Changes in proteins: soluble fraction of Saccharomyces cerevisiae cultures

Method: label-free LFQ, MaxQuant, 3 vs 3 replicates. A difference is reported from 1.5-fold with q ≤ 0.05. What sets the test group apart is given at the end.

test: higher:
ENB1 [Q08299]: 20-fold, 2/2 agree; CBK1 [P53894]: 4-fold, 2/2 agree; RPS24B/RPS24A [P0CX32]: 3.7-fold, 3/3 agree; POM152 [P39685]: 3.6-fold, 3/3 agree; DPL1 [Q05567]: 3.3-fold, 3/3 agree; FES1 [P38260]: 3.1-fold, 3/3 agree; SIR4 [P11978]: 3.1-fold, 3/3 agree; HYR1 [P40581]: 2.5-fold, 3/3 agree; MAM3 [Q12296]: 2.3-fold, 3/3 agree; RNA15 [P25299]: 2.2-fold, 3/3 agree.
SFM1 [Q12314]: 2.2-fold, 3/3 agree; SEC16 [P48415]: 2.1-fold, 3/3 agree; UME1 [Q03010]: 2.1-fold, 3/3 agree; EDE1 [P34216]: 2-fold, 3/3 agree; RPL38 [P49167]: 2-fold, 3/3 agree; TSA1 [P34760]: 1.9-fold, 3/3 agree; MNP1 [P53163]: 1.9-fold, 3/3 agree; SEC21 [P32074]: 1.9-fold, 3/3 agree; THO1 [P40040]: 1.8-fold, 3/3 agree; SOL3 [P38858]: 1.8-fold, 3/3 agree.
RPP1A [P05318]: 1.8-fold, 3/3 agree; CUB1 [Q08977]: 1.8-fold, 3/3 agree; SER2 [P42941]: 1.7-fold, 3/3 agree; COF1 [Q03048]: 1.7-fold, 3/3 agree; HSP104 [P31539]: 1.6-fold, 3/3 agree; STI1 [P15705]: 1.6-fold, 3/3 agree; PSA1 [P41940]: 1.6-fold, 3/3 agree.

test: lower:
LSG1 [P53145]: 68-fold, 3/3 agree; DBP2 [P24783]: 52-fold, 3/3 agree; ETT1 [Q08421]: 50-fold, 2/2 agree; YNL108C [P53929]: 41-fold, 3/3 agree; EFM4 [P40516]: 36-fold, 3/3 agree; BCP1 [Q06338]: 33-fold, 3/3 agree; DBP3 [P20447]: 33-fold, 3/3 agree; MAP1 [Q01662]: 31-fold, 3/3 agree; TSR4 [P25040]: 25-fold, 3/3 agree; OLA1 [P38219]: 21-fold, 3/3 agree; YKL033W-A [Q86ZR7]: 21-fold, 3/3 agree; RRP5 [Q05022]: 18-fold, 3/3 agree; NUG1 [P40010]: 15-fold, 3/3 agree; SUP45 [P12385]: 15-fold, 3/3 agree; RRP6 [Q12149]: 14-fold, 2/2 agree; BEM2 [P39960]: 14-fold, 3/3 agree; MIR1 [P23641]: 12-fold, 2/2 agree; ITC1 [P53125]: 12-fold, 3/3 agree; EMW1 [P42842]: 12-fold, 3/3 agree.
CDC39 [P25655]: 12-fold, 3/3 agree; GBP2 [P25555]: 11-fold, 3/3 agree; DRS1 [P32892]: 11-fold, 3/3 agree; ENP2 [P48234]: 11-fold, 3/3 agree; SCH9 [P11792]: 10-fold, 2/2 agree; KRE33 [P53914]: 10-fold, 2/2 agree; NEW1 [Q08972]: 9.4-fold, 3/3 agree; VID27 [P40157]: 9.3-fold, 3/3 agree; CKI1 [P20485]: 8.8-fold, 2/2 agree; NOP4 [P37838]: 8.4-fold, 3/3 agree; ISW2 [Q08773]: 7.9-fold, 2/2 agree; NOC3 [Q07896]: 7.5-fold, 3/3 agree; XRN1 [P22147]: 7.4-fold, 3/3 agree; PRT1 [P06103]: 7.3-fold, 3/3 agree; STE23 [Q06010]: 7.1-fold, 3/3 agree; RIO2 [P40160]: 6.4-fold, 2/2 agree; NOG1 [Q02892]: 6.3-fold, 3/3 agree; REX4 [Q08237]: 6-fold, 2/2 agree; APA1 [P16550]: 6-fold, 3/3 agree.
POL5 [P39985]: 5.9-fold, 3/3 agree; ACL4 [Q03771]: 5.9-fold, 3/3 agree; NNT1 [Q05874]: 5.8-fold, 3/3 agree; RKM1 [Q08961]: 5.8-fold, 2/2 agree; POP8 [P38208]: 5.6-fold, 2/2 agree; MYO1 [P08964]: 5.6-fold, 3/3 agree; GCN20 [P43535]: 5.6-fold, 3/3 agree; IML2 [P47031]: 5.6-fold, 2/2 agree; UTP10 [P42945]: 5.6-fold, 3/3 agree; BLM10 [P43583]: 5.4-fold, 3/3 agree; UTP8 [P53276]: 5.4-fold, 3/3 agree; MLP1 [Q02455]: 5.4-fold, 3/3 agree; YGL039W [P53183]: 5.3-fold, 3/3 agree; MRN1 [Q08925]: 5.3-fold, 3/3 agree; MET12 [P46151]: 5.2-fold, 2/2 agree; ECM29 [P38737]: 5.2-fold, 3/3 agree; MCM2 [P29469]: 5.1-fold, 3/3 agree; MMR1 [Q06324]: 5-fold, 2/2 agree; MRD1 [Q06106]: 4.9-fold, 3/3 agree.
MAE1 [P36013]: 4.7-fold, 3/3 agree; ECM21 [P38167]: 4.7-fold, 3/3 agree; DED1 [P06634]: 4.7-fold, 3/3 agree; EFM5 [P53200]: 4.6-fold, 3/3 agree; RSC6 [P25632]: 4.5-fold, 3/3 agree; MAK16 [P10962]: 4.3-fold, 3/3 agree; TOM70 [P07213]: 4.3-fold, 3/3 agree; HEM4 [P06174]: 4.2-fold, 3/3 agree; FMS1 [P50264]: 4.1-fold, 3/3 agree; FAA4 [P47912]: 4-fold, 3/3 agree; KTR1 [P27810]: 3.9-fold, 3/3 agree; HAS1 [Q03532]: 3.9-fold, 3/3 agree; TEF4 [P36008]: 3.9-fold, 3/3 agree; HMT1 [P38074]: 3.8-fold, 3/3 agree; YLR419W [Q06698]: 3.8-fold, 3/3 agree; NUM1 [Q00402]: 3.8-fold, 3/3 agree; MAK31 [P23059]: 3.8-fold, 2/2 agree; YTM1 [Q12024]: 3.7-fold, 3/3 agree; ARI1 [P53111]: 3.7-fold, 3/3 agree.
OSH7 [P38755]: 3.4-fold, 3/3 agree; RUD3 [Q12234]: 3.3-fold, 3/3 agree; MIT1 [P40002]: 3.3-fold, 3/3 agree; CFD1 [P40558]: 3.2-fold, 3/3 agree; MCM6 [P53091]: 3.2-fold, 3/3 agree; MSC6 [Q08818]: 3.2-fold, 3/3 agree; PUF3 [Q07807]: 3.2-fold, 3/3 agree; NOB1 [Q08444]: 3.1-fold, 3/3 agree; TOP2 [P06786]: 3.1-fold, 3/3 agree; RRT2 [P38332]: 3.1-fold, 3/3 agree; YKL069W [P36088]: 3-fold, 3/3 agree; NRD1 [P53617]: 3-fold, 3/3 agree; TFA2 [P36145]: 2.9-fold, 3/3 agree; POL1 [P13382]: 2.9-fold, 3/3 agree; PRP8 [P33334]: 2.9-fold, 2/2 agree; MCM3 [P24279]: 2.8-fold, 3/3 agree; ZUO1 [P32527]: 2.8-fold, 3/3 agree; IMH1 [Q06704]: 2.8-fold, 3/3 agree; SEH1 [P53011]: 2.7-fold, 3/3 agree.
PDR5 [P33302]: 2.7-fold, 3/3 agree; SRO9 [P25567]: 2.7-fold, 3/3 agree; LCP5 [P40079]: 2.6-fold, 3/3 agree; GGA2 [P38817]: 2.6-fold, 3/3 agree; CAM1 [P29547]: 2.6-fold, 3/3 agree; LEU1 [P07264]: 2.6-fold, 3/3 agree; TIF5 [P38431]: 2.6-fold, 3/3 agree; ARO1 [P08566]: 2.5-fold, 3/3 agree; YLR460C [P54007]: 2.5-fold, 3/3 agree; SSZ1 [P38788]: 2.4-fold, 3/3 agree; YMR130W [Q04223]: 2.4-fold, 3/3 agree; MCM5 [P29496]: 2.4-fold, 3/3 agree; RBG1 [P39729]: 2.4-fold, 3/3 agree; BFR2 [Q06631]: 2.4-fold, 3/3 agree; SPT16 [P32558]: 2.3-fold, 3/3 agree; NAN1 [Q02931]: 2.3-fold, 3/3 agree; YEF3 [P16521]: 2.3-fold, 3/3 agree; RNA1 [P11745]: 2.2-fold, 3/3 agree; KEL3 [Q08979]: 2.1-fold, 3/3 agree.
NFU1 [P32860]: 2.1-fold, 3/3 agree; RSC8 [P43609]: 2.1-fold, 3/3 agree; TIF35 [Q04067]: 2.1-fold, 3/3 agree; RAP1 [P11938]: 2.1-fold, 3/3 agree; DUS3 [Q06053]: 2.1-fold, 3/3 agree; SEC53 [P07283]: 2-fold, 3/3 agree; TY1B-LR3 [P0C2I6]: 1.8-fold, 3/3 agree; RVB1 [Q03940]: 1.7-fold, 3/3 agree; ARB1 [P40024]: 1.6-fold, 3/3 agree; PAA1 [Q12447]: 1.5-fold, 3/3 agree.

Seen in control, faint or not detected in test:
SDA1 [P53313]: 3/3 replicates; CHA1 [P25379]: 3/3 replicates; FSH3 [Q99369]: 3/3 replicates; MEU1 [Q07938]: 3/3 replicates; RIX7 [Q07844]: 3/3 replicates; RMT2 [Q03305]: 3/3 replicates; NOG2 [P53742]: 3/3 replicates; YLR126C [Q12288]: 3/3 replicates; NGL2 [Q03264]: 3/3 replicates; YPL245W [Q12179]: 3/3 replicates; YVH1 [Q02256]: 3/3 replicates; HIS6 [P40545]: 3/3 replicates; EDC3 [P39998]: 3/3 replicates; PCT1 [P13259]: 3/3 replicates; PGA3 [Q12746]: 3/3 replicates; CCA1 [P21269]: 3/3 replicates; RPC34 [P32910]: 3/3 replicates; PPM2 [Q08282]: 3/3 replicates; DCW1 [P36091]: 3/3 replicates; LIP5 [P32875]: 3/3 replicates; UBP15 [P50101]: 3/3 replicates; RLP7 [P40693]: 3/3 replicates; FAU1 [P40099]: 3/3 replicates; DOM34 [P33309]: 3/3 replicates; YPK3 [P38070]: 3/3 replicates; PRI2 [P20457]: 3/3 replicates; BOI2 [P39969]: 3/3 replicates.
SST2 [P11972]: 3/3 replicates; BUD23 [P25627]: 3/3 replicates; OCA2 [P53949]: 3/3 replicates; RNH202 [Q05635]: 3/3 replicates; EXG2 [P52911]: 3/3 replicates; WHI3 [P34761]: 3/3 replicates; HPR1 [P17629]: 3/3 replicates; GTB1 [Q04924]: 3/3 replicates; NTA1 [P40354]: 3/3 replicates; TAH11 [P47112]: 3/3 replicates; GEA1 [P47102]: 3/3 replicates; UTP21 [Q06078]: 3/3 replicates; RRP8 [P38961]: 3/3 replicates; NUP84 [P52891]: 3/3 replicates.

What differed: 46 °C for 10 min vs 25 °C. Yeast cultures grown at 25 °C were heat-shocked at 46 °C for 10 minutes and compared with unstressed cultures. Lysates were centrifuged and only the soluble fraction was analysed. At this temperature many proteins aggregate, so losses from the soluble fraction mainly reflect proteins that have become insoluble.

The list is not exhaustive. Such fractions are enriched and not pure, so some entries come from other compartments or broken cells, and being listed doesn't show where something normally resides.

Many of the strongest decreases are RNA helicases (DBP2, DBP3, DRS1) and ribosome assembly factors (LSG1, NUG1, RRP5, TSR4, ENP2), which fits heat-triggered condensation of the ribosome biogenesis machinery. Among the increases are the Hsp70 nucleotide exchange factor FES1, the disaggregase HSP104, the co-chaperone STI1 and the peroxiredoxins TSA1 and HYR1. A lower soluble level does not by itself mean that total protein has fallen.